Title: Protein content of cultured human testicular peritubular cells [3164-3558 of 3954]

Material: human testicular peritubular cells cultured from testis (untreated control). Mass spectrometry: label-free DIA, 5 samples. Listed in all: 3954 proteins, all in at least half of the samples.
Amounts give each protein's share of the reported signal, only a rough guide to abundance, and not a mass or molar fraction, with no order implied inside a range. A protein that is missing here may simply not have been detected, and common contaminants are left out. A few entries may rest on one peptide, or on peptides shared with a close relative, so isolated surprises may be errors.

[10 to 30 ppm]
- AAMP
- AASS
- ABAT
- ABCA1
- ABCA9
- ABCB6
- ABCD1
- AEBP1
- AGL
- AGPAT1
- AKT1S1
- ALG11
- ASF1A/ASF1B
- ATL2
- ATP6AP2
- AUH
- AVEN
- BCKDK
- BLOC1S4
- BNIP1
- BORCS5
- BTD
- BUD31
- C19orf25
- C3
- C8orf82
- CAB39
- CCDC25
- CCDC9
- CCNY
- CCNYL1
- CCS
- CDH13
- CDK4
- CHERP
- CHMP4A
- CLMP
- CNOT2
- COMMD6
- COPS7B
- CTH
- DCBLD2
- DCUN1D1
- DDX24
- DDX54
- DENND10P1/DENND10
- DGLUCY
- DHX36
- DHX57
- DIAPH2
- DNTTIP2
- DOHH
- EDC3
- ELOVL5
- ELP1
- EML3
- FAM136A
- FAM91A1
- FMNL3/FMNL2
- FMR1
- FOXK2
- FRMD8P1/FRMD8
- GAPVD1
- GCC1
- GOLGA7
- GPR107
- GSTM5/GSTM1
- GSTT1
- HDHD5
- HEXIM1
- HINT3
- HSPA4L
- HTRA1
- IFT27
- IRAG1
- ITGA4
- JAM3
- KIF26B
- KIRREL1
- LEPROT
- LMAN2L
- LMBRD2
- LRBA
- LRRC32
- LTBP2
- LUC7L3
- LYPLAL1
- MAK16
- MAN1B1
- MANBA
- MAP3K20
- MAPK13
- MCRIP1
- MFAP1
- MICU2
- MKKS
- MLF2
- MRI1
- MRPL14
- MRPL15
- MRPL28
- MRPL39
- MRPL44
- MSH6
- MT-ND2
- NACC1
- NBAS
- NCAPH
- NCDN
- NIPAL4
- NLE1
- NOC2L
- NRBP1
- NSA2
- NUDT16
- NUP107
- NXF1
- NXT2/NXT1
- OCIAD2
- OSBPL10
- OVCA2
- PAM
- PAM16
- PCCA
- PHF6
- PHLDB2
- PLEKHF1
- PNMA2
- POP1
- PPIG
- PPIL3
- PPP1R10
- PRP4K
- PRSS23
- PSMF1
- PTDSS1
- PTDSS2
- PTK2
- PVR
- PWP2
- PYCR3
- PYROXD2
- RAB24
- RAB27A
- RAB34
- RABEP1
- RABGGTB
- RBBP7
- RBM26
- RBM28
- RBMS2
- RFC2
- RIMOC1
- RPAP3
- RPF2
- SCAMP2
- SEC14L2/SEC14L3
- SENP3
- SGPL1
- SIRT2
- SLMAP
- SMARCB1
- SMARCD2
- SMARCE1
- SNX27
- SRGAP2/SRGAP1
- SRSF5
- STAT6
- STBD1
- STK3
- STK38
- STRIP1/STRIP2
- STX5
- SULT1A1/SULT1A2
- SYNGR2
- TAOK2/TAOK3/TAOK1
- TBC1D4
- TBC1D8B
- TCEAL3
- TCF25
- THOC2
- THYN1
- TMEM14C
- TNXB
- TOR1A
- TPCN1
- TPD52L1
- TPRG1L
- TRABD
- TRIM21
- TRIQK
- TRMT1
- TSR1
- TTC9C
- UBE2G2
- UBE2O
- UBXN1
- USP8
- VLDLR
- VPS36
- VPS4A
- VPS50
- WDR36
- XXYLT1
- YIPF4
- ZDHHC20

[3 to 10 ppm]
- AAAS
- ABLIM1
- ABRACL
- ACVR1
- ADGRL2
- ARHGAP35
- ARL2BP
- ATF1/CREB1
- ATP11B/ATP11A/ATP11C
- BACC1
- BAK1
- BCKDHB
- BCS1L
- BLOC1S1
- BRI3BP
- BYSL
- C1orf50
- C6orf120
- C8orf33
- CDCP1
- CDK11B/CDK11A
- CDKN2C
- CEBPZ
- CFAP20
- CHCHD1
- CLIC3
- CLNS1A
- COMMD3
- CTPS2
- CYB561A3
- DDX10
- DDX20
- DERA
- DIP2B
- DNAJB2
- DNAJC9
- DOCK11
- DOLPP1
- EEF2K
- EFR3A
- EMC3
- EMC7
- EMG1
- ERCC6
- EXOSC1
- EXT2
- FAM8A1
- FBXO22
- FKBP14
- FZD2
- GALNT10
- GCDH
- GNA14
- GOLM1
- GTF2H2/GTF2H2C
- HABP4
- HDAC1
- HTATIP2
- HTRA2
- ILKAP
- IMP3
- INPP1
- IRF2BP1/IRF2BP2/IRF2BPL
- ITGA1
- ITM2C
- ITPRIP
- KPNA2
- LARP7
- LARS2
- LPCAT4
- LRRC40
- LYAR
- MAIP1
- MAP4K5
- MAPK14
- MECR
- MOB2
- MOSPD2
- MPG
- MPV17
- MRPL13
- MRPL23
- MRPS18A
- MRPS30
- MRRF
- MT-ND1
- MTMR6
- MTOR
- MYO3B
- MYO5A
- NARS2
- NAV1
- NCAPD2
- NDUFAF3
- NDUFB8
- NFKB2
- NOL6
- NPEPL1
- NT5C
- NTMT1
- NUBP1
- NUDT1
- NUDT9
- OGA
- OSBPL9
- PARN
- PATL1
- PDHX
- PDS5A
- PDS5B
- PDXP
- PIH1D1
- PLCD3
- PNO1
- POLR1D
- PPIF
- PPIL1
- PPIL4
- PTEN
- PTPN12
- PUDP
- RAB12
- RABGEF1
- RARS2
- RBM12B
- RBMXL1
- RETREG2
- RILPL1
- RNF214
- RNF25
- RPS4Y1
- RRP8
- SCARB1
- SCRN2
- SDF2
- SEH1L
- SERPINF1
- SGCD
- SGCG
- SHC1
- SIRT5
- SLC12A9
- SLC1A4
- SLC25A46
- SLC26A11
- SLC27A3
- SLC38A10
- SLC7A1
- SMAP1
- SMARCA2
- SNF8
- SNTB1
- SOAT1
- SPATS2
- SPPL2A
- SPTLC2
- SRD5A3
- SREK1
- SRP19
- SSH1
- SSH3
- STARD5
- STRN4
- SUPV3L1
- SYNE3
- SYS1
- TFCP2
- TKFC
- TMEM237
- TMEM63A
- TMEM65
- TMF1
- TNS3
- TRAPPC13
- TRAPPC4
- TRIM38
- TRIP11
- TRIP12
- TRNT1
- TUBG1/TUBG2
- UTP18
- UTP3
- VAMP5
- VCPIP1
- VPS25
- VPS37A
- VPS51
- VPS53
- ZCCHC24